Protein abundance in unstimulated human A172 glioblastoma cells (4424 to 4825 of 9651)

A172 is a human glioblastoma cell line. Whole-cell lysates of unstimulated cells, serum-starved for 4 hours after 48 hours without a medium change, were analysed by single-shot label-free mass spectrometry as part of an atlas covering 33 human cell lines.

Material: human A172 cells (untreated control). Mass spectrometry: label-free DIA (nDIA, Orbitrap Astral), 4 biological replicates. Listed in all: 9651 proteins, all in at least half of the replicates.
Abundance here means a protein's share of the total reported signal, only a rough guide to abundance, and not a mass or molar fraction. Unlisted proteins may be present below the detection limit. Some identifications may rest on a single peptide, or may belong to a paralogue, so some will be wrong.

LPGAT1: 24 ppm; SSR3: 24 ppm; TAX1BP1: 24 ppm; KDELR2: 24 ppm; RAB27A: 24 ppm; NCK2: 24 ppm; RSL24D1: 24 ppm; RMI2: 24 ppm; SMAD3: 24 ppm; RPL26L1: 24 ppm; DOCK6: 24 ppm; CEP43: 24 ppm; RAB3B: 24 ppm; COG3: 24 ppm; ZDHHC20: 24 ppm; TMEM167A: 24 ppm; SLC39A7: 24 ppm; PHF14: 24 ppm; PLEKHO2: 24 ppm; ARHGEF17: 24 ppm; MMS22L: 24 ppm; DDHD2: 24 ppm.
NUDT2: 24 ppm; LRCH3: 24 ppm; WDR47: 24 ppm; RNF181: 24 ppm; AK5: 24 ppm; CHAF1A: 24 ppm; PCP4: 24 ppm; MOB3A: 24 ppm; NVL: 24 ppm; BAZ1A: 24 ppm; AAR2: 24 ppm; SZRD1: 24 ppm; ARFIP2: 24 ppm; ENDOG: 24 ppm; PPIG: 24 ppm; EPHB4: 24 ppm; RBM38: 24 ppm; RBPJ: 24 ppm; HAX1: 24 ppm; PTRH1: 24 ppm; PNISR: 24 ppm; GAN: 24 ppm.
KIF20A: 24 ppm; TRAPPC8: 24 ppm; TOX3: 24 ppm; COL8A1: 24 ppm; TCF25: 24 ppm; STAT2: 24 ppm; MEAF6: 24 ppm; RBPMS: 23 ppm; PHKA2: 23 ppm; GPATCH11: 23 ppm; DHX33: 23 ppm; PMP2: 23 ppm; INTS4: 23 ppm; BIN3: 23 ppm; EML2: 23 ppm; FYTTD1: 23 ppm; PNMA3: 23 ppm; TRIM4: 23 ppm; FEZ2: 23 ppm; PLS1: 23 ppm; SAP130: 23 ppm; SYNM: 23 ppm.
UBB/UBC: 23 ppm; CXADR: 23 ppm; URB1: 23 ppm; CHCHD5: 23 ppm; SLC30A5: 23 ppm; GOLGA5: 23 ppm; ARHGEF18: 23 ppm; CLCN7: 23 ppm; SLC4A2: 23 ppm; ERF: 23 ppm; GXYLT1: 23 ppm; TOM1: 23 ppm; IBA57: 23 ppm; DENND2B: 23 ppm; CDK8: 23 ppm; GLT8D1: 23 ppm; CCNC: 23 ppm; PRRX1: 23 ppm; CD82: 23 ppm; NEDD1: 23 ppm; COQ9: 23 ppm; TRMT2A: 23 ppm.
PUM2: 23 ppm; NKIRAS2: 23 ppm; KMT2B: 23 ppm; PRKCD: 23 ppm; NT5DC1: 23 ppm; CYP20A1: 23 ppm; NIPBL: 23 ppm; ARRB1: 23 ppm; IDUA: 23 ppm; SUMF1: 23 ppm; GPATCH8: 23 ppm; TACC2: 23 ppm; MRPL32: 23 ppm; CNTN2: 23 ppm; CAMK1D: 23 ppm; HDAC7: 23 ppm; PTDSS1: 23 ppm; EEFSEC: 23 ppm; CDCA8: 23 ppm; CXXC1: 23 ppm; NPC2: 23 ppm; SLU7: 23 ppm.
RETREG3: 23 ppm; MRPS12: 23 ppm; PCCA: 23 ppm; HDHD5: 23 ppm; MPHOSPH6: 23 ppm; NOL10: 23 ppm; MTX1: 23 ppm; MLKL: 23 ppm; FPGS: 23 ppm; FBXO30: 23 ppm; SETD3: 23 ppm; BOD1L1: 23 ppm; SLC67A1: 23 ppm; MRM1: 23 ppm; SERINC1: 23 ppm; SPTY2D1: 23 ppm; DDX51: 23 ppm; TNRC18: 23 ppm; TXNIP: 23 ppm; WARS2: 22 ppm; KRT81: 22 ppm; HTATIP2: 22 ppm.
UQCC1: 22 ppm; KIAA1143: 22 ppm; TLE4: 22 ppm; CCDC9B: 22 ppm; COL5A2: 22 ppm; HAUS5: 22 ppm; MAP7: 22 ppm; UBE2A: 22 ppm; METTL2B: 22 ppm; SFSWAP: 22 ppm; GEMIN6: 22 ppm; STX17: 22 ppm; PRPF39: 22 ppm; ZNG1A: 22 ppm; ANAPC5: 22 ppm; SEPHS2: 22 ppm; SULT1A3/SULT1A4: 22 ppm; TACC3: 22 ppm; USP13: 22 ppm; GTF2A2: 22 ppm; WIPI2: 22 ppm; NR2C2: 22 ppm.
PHAF1: 22 ppm; RPS29: 22 ppm; MED30: 22 ppm; MSRA: 22 ppm; MTCL2: 22 ppm; MIOS: 22 ppm; SHCBP1: 22 ppm; OSTC: 22 ppm; POLR1F: 22 ppm; PRKCA: 22 ppm; RPS6KA4: 22 ppm; WDHD1: 22 ppm; HIP1R: 22 ppm; MAP3K2: 22 ppm; UBR2: 22 ppm; BORCS5: 22 ppm; CTU2: 22 ppm; GIT2: 22 ppm; SDAD1: 22 ppm; SYNJ2BP: 22 ppm; WDR6: 22 ppm; TOX4: 22 ppm.
UACA: 22 ppm; ZFYVE16: 22 ppm; RABGAP1L: 22 ppm; USP34: 22 ppm; WDR48: 22 ppm; ALDH3B1: 22 ppm; SGF29: 22 ppm; MRPS5: 22 ppm; MTMR14: 22 ppm; ABCB6: 22 ppm; DIAPH3: 22 ppm; WDR44: 22 ppm; SAMD4B: 22 ppm; CCDC43: 22 ppm; ITPK1: 22 ppm; PPP1R21: 22 ppm; TTC38: 22 ppm; SLC4A5: 22 ppm; FNDC3B: 22 ppm; PMM1: 22 ppm; SUDS3: 22 ppm; UQCC6: 22 ppm.
APOBEC3B: 22 ppm; GABARAPL2: 22 ppm; FNBP4: 22 ppm; TSSC4: 22 ppm; COG8: 22 ppm; MRTFB: 22 ppm; RSRC1: 22 ppm; C2orf49: 22 ppm; KMT2A: 22 ppm; CPEB2: 22 ppm; STXBP5: 22 ppm; POLR3A: 22 ppm; CCNB1: 22 ppm; INTS12: 22 ppm; ARIH2: 22 ppm; NFYA: 22 ppm; PRSS23: 22 ppm; FAM20B: 22 ppm; APOBEC3F: 22 ppm; MAP4K5: 22 ppm; TIMMDC1: 22 ppm; DUS3L: 22 ppm.
HNMT: 22 ppm; TMEM177: 22 ppm; GLE1: 22 ppm; GEMIN2: 22 ppm; UVRAG: 22 ppm; OBSL1: 22 ppm; DNAH7: 22 ppm; EVA1A: 22 ppm; NUP42: 22 ppm; HMMR: 21 ppm; CCDC85C: 21 ppm; AGGF1: 21 ppm; UBAP1: 21 ppm; PEX3: 21 ppm; IRAK1: 21 ppm; PITPNM1: 21 ppm; SLC12A9: 21 ppm; ELP4: 21 ppm; TUBGCP4: 21 ppm; NEXN: 21 ppm; TM9SF1: 21 ppm; CRADD: 21 ppm.
DCUN1D1: 21 ppm; MTCL1: 21 ppm; NOTCH2: 21 ppm; TWSG1: 21 ppm; NOP9: 21 ppm; C9orf78: 21 ppm; KIF13A: 21 ppm; RRP8: 21 ppm; EHMT1: 21 ppm; SMARCAD1: 21 ppm; KIF21A: 21 ppm; TIMM21: 21 ppm; LIG4: 21 ppm; ZC3H13: 21 ppm; FUCA2: 21 ppm; FAM133B: 21 ppm; SYNE2: 21 ppm; VPS41: 21 ppm; ZFP36L1: 21 ppm; BACC1: 21 ppm; SLC39A10: 21 ppm; MAU2: 21 ppm.
ESRP2: 21 ppm; ZNF706: 21 ppm; SPNS1: 21 ppm; RDH13: 21 ppm; CMTM6: 21 ppm; LONP2: 21 ppm; AFG2B: 21 ppm; GPS2: 21 ppm; MED13L: 21 ppm; MYD88: 21 ppm; RNF14: 21 ppm; RBPMS2: 21 ppm; FMNL1: 21 ppm; PM20D2: 21 ppm; FASTKD5: 21 ppm; GRK2: 21 ppm; ELP6: 21 ppm; TIMM29: 21 ppm; ELMO1: 21 ppm; THOC5: 21 ppm; SLC7A6: 21 ppm; MPC2: 21 ppm.
VPS39: 21 ppm; GON7: 21 ppm; SMAP2: 21 ppm; CAND2: 21 ppm; HDAC3: 21 ppm; ATP6V1G2: 21 ppm; SYVN1: 21 ppm; ATP2C1: 21 ppm; ZNFX1: 21 ppm; RBMX2: 21 ppm; MTA1: 21 ppm; LGALS8: 21 ppm; MLST8: 21 ppm; LAMTOR2: 21 ppm; CEP290: 21 ppm; CENPB: 21 ppm; ETFDH: 21 ppm; DGCR8: 21 ppm; TIMM22: 21 ppm; SPATS2: 21 ppm; TRAPPC11: 21 ppm; DOP1B: 21 ppm.
GID8: 21 ppm; SLC33A1: 21 ppm; PINX1: 21 ppm; CHPF2: 21 ppm; WDR13: 21 ppm; ANKRD13A: 21 ppm; SEC14L2: 21 ppm; SMAD1: 21 ppm; FAM107B: 21 ppm; SNX30: 21 ppm; C8orf82: 21 ppm; C7orf25: 21 ppm; STAT4: 21 ppm; NOVA1: 20 ppm; PLEKHA2: 20 ppm; CWC25: 20 ppm; SLC16A7: 20 ppm; TXNL4A: 20 ppm; CLN6: 20 ppm; MTMR9: 20 ppm; TYW5: 20 ppm; AP3M2: 20 ppm.
UBA7: 20 ppm; PDE4DIP: 20 ppm; LACTB: 20 ppm; IFT74: 20 ppm; SLC35A2: 20 ppm; ATM: 20 ppm; PCLAF: 20 ppm; SIRT2: 20 ppm; NOP10: 20 ppm; MICAL3: 20 ppm; VPS51: 20 ppm; GON4L: 20 ppm; SPECC1: 20 ppm; NUDT8: 20 ppm; FERMT3: 20 ppm; ERBB2: 20 ppm; PNPLA2: 20 ppm; DENND4C: 20 ppm; ERCC4: 20 ppm; CASKIN2: 20 ppm; FOXK2: 20 ppm; GSKIP: 20 ppm.
CARNMT1: 20 ppm; EP400: 20 ppm; JAGN1: 20 ppm; TDRD7: 20 ppm; TRIM2: 20 ppm; SETD2: 20 ppm; FAM210A: 20 ppm; FBXL6: 20 ppm; CNOT11: 20 ppm; ATPAF2: 20 ppm; MVB12A: 20 ppm; SLC27A5: 20 ppm; CARMIL2: 20 ppm; SELENON: 20 ppm; TSPY8: 20 ppm; DNAJC21: 20 ppm; PSRC1: 20 ppm; AKAP8L: 20 ppm; CSNK1E: 20 ppm; GSTCD: 20 ppm; TRIM26: 20 ppm; PIP4K2A: 20 ppm.
OXR1: 20 ppm; TTI1: 20 ppm; MED14: 20 ppm; SCD5: 20 ppm; TPBG: 20 ppm; MSMO1: 20 ppm; DCTN6: 20 ppm; QPCTL: 20 ppm; CDCA5: 20 ppm; CIZ1: 20 ppm; TTC19: 20 ppm; INIP: 20 ppm; INTS9: 20 ppm; TMEM131: 20 ppm; SETDB1: 20 ppm; CDC42EP1: 20 ppm; NDUFV3: 20 ppm; ANKS1A: 20 ppm; L3HYPDH: 20 ppm; WDR74: 20 ppm; STX10: 20 ppm; CCNYL1: 20 ppm.
SH3BGRL2: 20 ppm; TRIM27: 20 ppm; MRPS26: 20 ppm; GBP1: 20 ppm; ARID1B: 20 ppm; ARMCX1: 20 ppm.